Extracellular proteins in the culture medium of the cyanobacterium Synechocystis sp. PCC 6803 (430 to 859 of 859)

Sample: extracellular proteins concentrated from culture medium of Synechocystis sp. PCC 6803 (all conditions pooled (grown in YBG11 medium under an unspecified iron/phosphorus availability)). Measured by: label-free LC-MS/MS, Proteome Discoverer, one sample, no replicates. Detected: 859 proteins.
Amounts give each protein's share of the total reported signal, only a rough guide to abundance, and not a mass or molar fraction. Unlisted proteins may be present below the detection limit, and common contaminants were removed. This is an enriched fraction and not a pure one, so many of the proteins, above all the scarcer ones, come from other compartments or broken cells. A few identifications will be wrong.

Gene name	Protein name	Abundance (ppm)
rplE	Large ribosomal subunit protein uL5	120
pdhA	Pyruvate dehydrogenase E1 component subunit alpha	120
slr1708	Lysostaphin	120
rplF	Large ribosomal subunit protein uL6	120
ssl3364	Ssl3364 protein	120
slr0322	CheA like protein	120
phaB	Acetoacetyl-CoA reductase	120
sfsA	Sugar fermentation stimulation protein homolog	120
slr0600	Slr0600 protein	110
glnH	Glutamine-binding protein	110
sll1913	Sll1913 protein	110
tsf	Elongation factor Ts	110
psbO	Photosystem II extrinsic protein O	110
sll0350	Sll0350 protein	110
gpmI	2,3-bisphosphoglycerate-independent phosphoglycerate mutase	110
slr0398	Slr0398 protein	110
dnaN	Beta sliding clamp	110
speB1	N(1)-aminopropylagmatine ureohydrolase	110
rplX	Large ribosomal subunit protein uL24	110
ydiU	Protein nucleotidyltransferase YdiU	100
gatB	Aspartyl/glutamyl-tRNA(Asn/Gln) amidotransferase subunit B	100
slr1103	Slr1103 protein	100
slr1140	3-amino-5-hydroxybenzoic acid synthase	100
aroA	3-phosphoshikimate 1-carboxyvinyltransferase	100
fabF	3-oxoacyl-[acyl-carrier-protein] synthase 2	100
gloA	Probable lactoylglutathione lyase	100
htpG	Heat shock protein	98
spoIID	Sporulation protein SpoIID	98
sll1654	Universal stress protein Sll1654	97
slr1173	Slr1173 protein	97
slr0459	Slr0459 protein	96
rpsH	Small ribosomal subunit protein uS8	96
sigA	RNA polymerase sigma factor SigA	96
sll0638	Sll0638 protein	95
slr8023	Carboxylic ester hydrolase	95
slr1670	Slr1670 protein	94
recA	Protein RecA	94
rfbM	GDP-mannose pyrophosphorylase	93
slr1104	Slr1104 protein	92
purA	Adenylosuccinate synthetase	92
slr1236	Slr1236 protein	91
csd	Probable cysteine desulfurase	91
rpsS	Small ribosomal subunit protein uS19	91
sll1549	Sll1549 protein	91
cefD	Isopenicillin N epimerase	90
rpsL	Small ribosomal subunit protein uS12	90
slr0006	Slr0006 protein	88
slr0670	Slr0670 protein	87
pdxJ	Pyridoxine 5'-phosphate synthase	87
sll1049	Sll1049 protein	87
ppc	Phosphoenolpyruvate carboxylase	87
ppk	Polyphosphate kinase	87
sll0048	Sll0048 protein	87
trpS	Tryptophan--tRNA ligase	86
ilvB	Acetolactate synthase	85
slr1865	Slr1865 protein	85
cphB	Cyanophycinase	84
htrA	Putative serine protease HtrA	83
rpsO	Small ribosomal subunit protein uS15	82
ureB	Urease subunit beta	82
fni	Isopentenyl-diphosphate delta-isomerase	82
slr0619	Slr0619 protein	81
slr6011	Slr6011 protein	80
hpcE	5-oxo-1,2,5-tricarboxilic-3-penten acid decarboxilase/isomer	80
secA	Protein translocase subunit SecA	79
rpsQ	Small ribosomal subunit protein uS17	79
sll1886	Sll1886 protein	79
cpcS2	Chromophore lyase CpcS/CpeS 2	79
slr0942	Aldo/keto reductase slr0942	78
sll1459	Putative 5'-nucleotidase alr3139	78
slr1166	Slr1166 protein	78
slr1971	Slr1971 protein	76
sll1384	Sll1384 protein	76
slr0106	Slr0106 protein	76
slr1116	Slr1116 protein	76
pcyA	Phycocyanobilin:ferredoxin oxidoreductase	76
mntC	Mn transporter MntC	76
slr7024	Slr7024 protein	75
alaS	Alanine--tRNA ligase	75
hisA	1-(5-phosphoribosyl)-5-[(5-phosphoribosylamino)methylideneamino] imidazole-4-carboxamide isomerase	75
rpsE	Small ribosomal subunit protein uS5	75
rpsJ	Small ribosomal subunit protein uS10	74
slr0356	Slr0356 protein	74
slr1208	Short-chain alcohol dehydrogenase family	74
gyrB	DNA gyrase subunit B	73
rlpA	Probable endolytic peptidoglycan transglycosylase RlpA	73
slr0923	Probable small ribosomal subunit protein cS23	73
sll1885	Sll1885 protein	72
slr0645	Slr0645 protein	72
folD	Bifunctional protein FolD	72
slr0650	Slr0650 protein	71
slr1975	Renin-binding protein	71
rbcR	Rubisco operon transcriptional regulator	70
gshB	Glutathione synthetase	70
sll0553	Sll0553 protein	70
pyrG	CTP synthase	70
purU	Formyltetrahydrofolate deformylase	69
murD	UDP-N-acetylmuramoylalanine--D-glutamate ligase	69
atpG	ATP synthase gamma chain	69
glgA2	Probable glycogen synthase 2	68
ccmP	Carboxysome shell protein CcmP	68
ftsZ	Cell division protein FtsZ	68
sll1734	Sll1734 protein	68
bipA	Large ribosomal subunit assembly factor BipA	67
proS	Proline--tRNA ligase	67
por	Light-dependent protochlorophyllide reductase	67
gabD	Probable succinate-semialdehyde dehydrogenase [NADP(+)]	67
sll1080	Sll1080 protein	67
rplN	Large ribosomal subunit protein uL14	67
sll0208	Aldehyde decarbonylase	67
rplT	Large ribosomal subunit protein bL20	66
sll0755	Putative peroxiredoxin sll0755	65
dxs	1-deoxy-D-xylulose-5-phosphate synthase	65
dapA	4-hydroxy-tetrahydrodipicolinate synthase	64
cpcD	Phycobilisome 8.9 kDa linker polypeptide, phycocyanin-associated, rod	63
slr1686	Slr1686 protein	63
sll1582	Sll1582 protein	63
ychF	Ribosome-binding ATPase YchF	63
dnaK1	Chaperone protein dnaK1	62
psbU	Photosystem II extrinsic protein U	62
degT	Pleiotropic regulatory protein	62
ssl1792	Ssl1792 protein	61
sll7062	Cas_APE2256 domain-containing protein	61
pgl	6-phosphogluconolactonase	61
rplW	Large ribosomal subunit protein uL23	60
trpB	Tryptophan synthase beta chain	59
ape2	Aminopeptidase N	58
rpsU	Small ribosomal subunit protein bS21	58
sll1699	Extracellular solute-binding protein	57
sll0482	Sll0482 protein	57
slr0967	Slr0967 protein	56
slr0031	Slr0031 protein	55
slr6039	Slr6039 protein	55
slr0848	Slr0848 protein	55
sll7078	WYL domain-containing protein	55
slr1420	Slr1420 protein	55
purL	Phosphoribosylformylglycinamidine synthase subunit PurL	55
sll7085	CRISPR type III-associated protein domain-containing protein	54
slr0731	Slr0731 protein	54
proA1	Gamma-glutamyl phosphate reductase 1	54
sll0585	Sll0585 protein	53
sll5075	Sll5075 protein	53
sll0877	Sll0877 protein	53
sll0445	Sll0445 protein	53
slr1161	Slr1161 protein	53
sll0497	Sll0497 protein	52
slr1576	Slr1576 protein	52
dfa3	Putative diflavin flavoprotein A 3	52
sll0446	Sll0446 protein	52
lpxD	UDP-3-O-acylglucosamine N-acyltransferase	52
sll0443	Sll0443 protein	52
glyS	Glycine--tRNA ligase beta subunit	52
sll1765	Sll1765 protein	51
slr1240	Slr1240 protein	51
slr0193	RNA-binding protein	50
slr2070	Slr2070 protein	50
rpmB	Large ribosomal subunit protein bL28	50
sll1033	Sll1033 protein	50
gspE	General secretion pathway protein E	50
pyk2	Pyruvate kinase 2	50
slr0244	Slr0244 protein	50
sll0148	Sll0148 protein	49
raf1	RuBisCO accumulation factor 1	49
comB	Probable 2-phosphosulfolactate phosphatase	49
sll1784	Sll1784 protein	49
sll0761	Sll0761 protein	48
sll0943	Sll0943 protein	48
sll0023	Sll0023 protein	48
pdxH	Pyridoxine/pyridoxamine 5'-phosphate oxidase	48
ssl3177	Uncharacterized protein ssl3177	47
asnS	Asparagine--tRNA ligase	47
sll1188	Sll1188 protein	46
asd	Aspartate-semialdehyde dehydrogenase	46
guaA	GMP synthase [glutamine-hydrolyzing]	46
sll1873	Sll1873 protein	45
sll2002	Sll2002 protein	45
kaiA	Circadian clock oscillator protein KaiA	45
glmU	Bifunctional protein GlmU	45
sll1284	Serine esterase	44
hisZ	ATP phosphoribosyltransferase regulatory subunit	44
groES	Co-chaperonin GroES	44
pepA	Probable cytosol aminopeptidase	43
ribH	6,7-dimethyl-8-ribityllumazine synthase	43
slr2046	Fat protein	43
aroE	Shikimate dehydrogenase (NADP(+))	42
act	Acetyltransferase	42
fda	Fructose-bisphosphate aldolase class 1	42
glgA1	Glycogen synthase 1	42
ispE	4-diphosphocytidyl-2-C-methyl-D-erythritol kinase	42
glk	Glucokinase	41
infC	Translation initiation factor IF-3	41
slr0852	Slr0852 protein	41
acpP	Acyl carrier protein	41
slr1178	Slr1178 protein	41
gpx2	Hydroperoxy fatty acid reductase Gpx2	41
slr1962	Slr1962 protein	41
sll0828	Putative amidase	40
vipp1	Membrane-associated protein Vipp1	40
thyX	Flavin-dependent thymidylate synthase	40
slr0698	Slr0698 protein	39
sll1507	Sll1507 protein	39
folE	GTP cyclohydrolase 1	39
slr0039	Uncharacterized protein slr0039	38
slr1859	Anti-sigma factor antagonist	38
rps1b	Small ribosomal subunit protein bS1B	38
fraH	Heterocyst to vegetative cell connection protein	37
slr0929	Slr0929 protein	37
slr1780	Ycf54-like protein	37
slr0751	TPR repeat-containing protein slr0751	36
sll7089	CRISPR-associated RAMP Cmr3	36
slr1667	Slr1667 protein	36
slr1097	Slr1097 protein	36
lpxA	Acyl-[acyl-carrier-protein]--UDP-N-acetylglucosamine O-acyltransferase	36
sll0041	Putative methyl-accepting chemotaxis protein sll0041	35
slr1512	Slr1512 protein	35
proC	Pyrroline-5-carboxylate reductase	35
menB	1,4-dihydroxy-2-naphthoyl-CoA synthase	35
rpsF	Small ribosomal subunit protein bS6	34
slr0341	Slr0341 protein	34
frdA	Succinate dehydrogenase flavoprotein subunit	34
rfbB	dTDP-glucose 4,6-dehydratase	34
slr1444	Slr1444 protein	34
nplT	Neopullulanase	33
lytR	Membrane bound protein LytR	33
speA1	Biosynthetic arginine decarboxylase 1	33
slr7094	Slr7094 protein	33
frmA	S-(hydroxymethyl)glutathione dehydrogenase	33
sll0174	Sll0174 protein	32
ssb	Single-stranded DNA-binding protein 1	32
anmK	Anhydro-N-acetylmuramic acid kinase	31
sll0209	Long-chain acyl-[acyl-carrier-protein] reductase	31
slr1764	Uncharacterized protein slr1764	31
fabZ	3-hydroxyacyl-[acyl-carrier-protein] dehydratase FabZ	31
slr1334	Slr1334 protein	31
slr1534	Putative carboxypeptidase slr1534	31
slr0374	Cell division cycle protein	31
rpsK	Small ribosomal subunit protein uS11	30
slr1616	Slr1616 protein	30
pdhB	Pyruvate dehydrogenase E1 component subunit beta	30
slr2024	CheY subfamily	30
lepA	Elongation factor 4	29
slr0121	Slr0121 protein	29
slr1223	Epimerase family protein slr1223	29
slr0609	47 kD protein	29
chlI	Magnesium-chelatase subunit ChlI	29
slr1573	Purine nucleoside phosphorylase slr1573	29
slr1456	General secretion pathway protein G	29
slr7012	Slr7012 protein	29
sll1967	Uncharacterized RNA methyltransferase sll1967	28
slr0440	Slr0440 protein	28
sll1892	Sll1892 protein	28
slr1322	Metalloprotease slr1322	28
glyQ	Glycine--tRNA ligase alpha subunit	28
panC/cmk	Bifunctional pantoate ligase/cytidylate kinase	28
slt	Soluble lytic transglycosylase	28
sll1273	Sll1273 protein	28
kaiC3	Circadian clock protein KaiC3	28
clpB2	Chaperone protein ClpB 2	27
sll1135	Sll1135 protein	27
pilT	Twitching motility protein	27
purT	Formate-dependent phosphoribosylglycinamide formyltransferase	27
prfA	Peptide chain release factor 1	27
nnr	Bifunctional NAD(P)H-hydrate repair enzyme Nnr	27
ddh	2-hydroxyaciddehydrogenase	27
slr1609	Long-chain-fatty-acid CoA ligase	26
rpsP	Small ribosomal subunit protein bS16	26
leuC	3-isopropylmalate dehydratase large subunit	26
sll0408	Putative thylakoid lumen peptidyl-prolyl cis-trans isomerase sll0408	25
accC	Biotin carboxylase	25
slr0208	Slr0208 protein	25
ndhK1	NAD(P)H-quinone oxidoreductase subunit K 1	25
nlpD	Lipoprotein NlpD	25
kaiC1	Circadian clock oscillator protein KaiC 1	25
gmk	Guanylate kinase	25
der	GTPase Der	25
slr0579	Slr0579 protein	25
rfbC	dTDP-4-dehydrorhamnose 3,5-epimerase	25
slr0583	Slr0583 protein	25
lysC	Aspartate kinase	24
slr6049	Slr6049 protein	24
drgA	Protein DrgA	24
clpB1	Chaperone protein ClpB 1	24
rpmC	Large ribosomal subunit protein uL29	24
slr1946	Slr1946 protein	24
hoxF	Hydrogenase subunit	23
sll1252	Sll1252 protein	23
slr7061	CRISPR-associated protein TM1812	23
trpE	Anthranilate synthase component 1	22
slr0038	Slr0038 protein	22
deoC	Deoxyribose-phosphate aldolase	22
spkA	Serine/threonine-protein kinase A	21
glgX	Glycogen operon protein GlgX	21
msrA1	Peptide methionine sulfoxide reductase MsrA 1	21
sll0524	Sll0524 protein	21
hoxH	Hydrogenase large subunit	21
rplK	Large ribosomal subunit protein uL11	21
minD	Septum site-determining protein MinD	21
ackA	Acetate kinase	21
rne	Ribonuclease E	21
cysC	Probable adenylyl-sulfate kinase	21
slr1195	Slr1195 protein	21
sll0938	Aspartate transaminase	21
sll1530	Sll1530 protein	20
slr0552	Slr0552 protein	20
sll0274	Sll0274 protein	20
sll1054	Sll1054 protein	20
pdxA	4-hydroxythreonine-4-phosphate dehydrogenase	20
pepP	Aminopeptidase P	20
slr1612	Slr1612 protein	19
sll1367	Sll1367 protein	19
crtQ	Zeta-carotene desaturase	19
sphX	Protein SphX	19
queD	6-carboxy-5,6,7,8-tetrahydropterin synthase	19
slr1648	Dioxygenase	19
pyrF	Orotidine 5'-phosphate decarboxylase	18
sll0180	Sll0180 protein	18
rpsR	Small ribosomal subunit protein bS18	18
sll0410	Putative esterase sll0410	18
prs	Ribose-phosphate pyrophosphokinase	18
slr1338	Slr1338 protein	17
cysQ	Ammonium transport protein	17
hisS	Histidine--tRNA ligase	17
hhoB	Putative serine protease HhoB	17
sll8007	DUF5615 domain-containing protein	17
ssl0467	Ssl0467 protein	17
phrA	Deoxyribodipyrimidine photo-lyase	17
gatA	Glutamyl-tRNA(Gln) amidotransferase subunit A	16
sll1613	Uncharacterized protein sll1613	16
ispF	2-C-methyl-D-erythritol 2,4-cyclodiphosphate synthase	16
folC	Folyl-polyglutamate synthetase	16
purK	N5-carboxyaminoimidazole ribonucleotide synthase	16
sll0756	Sll0756 protein	16
slr0476	Slr0476 protein	15
sll5059	Two-component response regulator	15
pilM	Membrane protein	15
sll1271	Sll1271 protein	15
sll0886	Sll0886 protein	15
hoxU	Hydrogenase subunit	15
me	Malic enzyme	15
pmbA	PmbA protein	14
slr0702	Slr0702 protein	14
argS	Arginine--tRNA ligase	14
slr0729	Thylakoid-associated protein slr0729	14
purF	Amidophosphoribosyltransferase	14
slr1272	Slr1272 protein	14
sll0183	Sll0183 protein	14
slr0821	Putative sulfur carrier protein slr0821	14
sll0163	Uncharacterized WD repeat-containing protein sll0163	13
slr2125	Slr2125 protein	13
slr1951	Slr1951 protein	13
apcF	Allophycocyanin subunit beta-18	13
slr0306	Slr0306 protein	13
slr0912	Slr0912 protein	13
slr1053	Slr1053 protein	13
llaI.2	LlaI.2 protein	13
metH	Methionine synthase	12
slr0624	Slr0624 protein	12
sll1072	Sll1072 protein	12
thiC	Phosphomethylpyrimidine synthase	12
glsA	Glutaminase	12
sll0729	Site-specific DNA-methyltransferase (adenine-specific)	12
slr1385	Slr1385 protein	12
slr0076	Iron-sulfur cluster assembly SufBD family protein slr0076	12
cysS	Cysteine--tRNA ligase	12
slr0572	Slr0572 protein	12
uvrB	UvrABC system protein B	12
sll0772	Uncharacterized protein sll0772	12
pyrC'	Probable dihydroorotase-like protein	12
fmt	Methionyl-tRNA formyltransferase	11
petF	Ferredoxin-1	11
ssl2874	Putative regulatory protein ssl2874	11
sll0995	Sll0995 protein	11
slr0197	phospholipase D	11
sll1663	Sll1663 protein	10
slr2105	Slr2105 protein	10
slr0105	Slr0105 protein	10
sll0272	Sll0272 protein	10
slr1816	Slr1816 protein	10
rplO	Large ribosomal subunit protein uL15	9.8
sll0558	Ycf53-like protein	9.7
fumC	Fumarate hydratase class II	9.4
sll0034	Sll0034 protein	8.7
gcvH	Glycine cleavage system H protein	8.6
spkB	Serine/threonine-protein kinase B	8.6
sll0487	Sll0487 protein	8.5
slr0930	Slr0930 protein	8.2
pheS	Phenylalanine--tRNA ligase alpha subunit	8.2
sll0103	Uncharacterized protein sll0103	8.2
livG	High-affinity branched-chain amino acid transport ATP-binding protein	8.1
sll0596	Sll0596 protein	8
ssl0352	Ssl0352 protein	7.8
sll0396	OmpR subfamily	7.6
thf1	Protein Thf1	7.3
slr1143	Slr1143 protein	7.1
dnaJ1	Chaperone protein DnaJ 1	7.1
slr0990	Slr0990 protein	7
tyrS	Tyrosine--tRNA ligase	6.8
sll5048	Sll5048 protein	6.7
slr1590	Slr1590 protein	6.7
sll0096	Sll0096 protein	6.6
zntC	Periplasmic binding protein component of an ABC type zinc uptake transporter	6.5
pds	Phytoene dehydrogenase	6.5
ntcA	Global nitrogen regulator	6.4
glyA	Serine hydroxymethyltransferase	6.4
upp	Uracil phosphoribosyltransferase	6.3
slr0765	Slr0765 protein	6.1
shc	Squalene-hopene-cyclase	6.1
slr0093	DnAJ-like protein slr0093	5.9
glmS	Glutamine--fructose-6-phosphate aminotransferase [isomerizing]	5.8
slr0689	Slr0689 protein	5.7
sll6055	Sll6055 protein	5.7
sll0033	Prolycopene isomerase	5.1
slr0865	Slr0865 protein	5.1
slr1818	Slr1818 protein	4.9
sll1239	Sll1239 protein	4.7
panB	3-methyl-2-oxobutanoate hydroxymethyltransferase	4.7
murE	UDP-N-acetylmuramoyl-L-alanyl-D-glutamate--2,6-diaminopimelate ligase	4.5
sll0867	Sll0867 protein	4.4
uvrD	ATP-dependent DNA helicase	4.3
sll0685	Sll0685 protein	4.3
slr1618	Slr1618 protein	4.1
dnaK3	Chaperone protein dnaK3	3.9
chlH	Magnesium chelatase	3.9
slr0207	Gluconokinase	3.6
sll1461	Sll1461 protein	3.3
pyrC	Dihydroorotase	3.1
slr2141	Methylenetetrahydrofolate reductase	3
sll1371	Catabolite gene activator protein	3
slr0907	Slr0907 protein	2.7
gcvP	Glycine dehydrogenase (decarboxylating)	1.6